**FA 38:1**

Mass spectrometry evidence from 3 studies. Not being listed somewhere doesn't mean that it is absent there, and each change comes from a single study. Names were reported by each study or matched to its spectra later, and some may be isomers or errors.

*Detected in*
  ear skin (Mus musculus): 2 studies
  leaf (Lactuca sativa): 1 study
  feces (Mus musculus): 1 study

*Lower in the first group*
  Spade vs wild type at 8 weeks, in ear skin of mice at 8 weeks of age: 1.5× (n=4)
  Spade vs wild type at 10 weeks, in ear skin of mice at 10 weeks of age: 3.4× (n=3)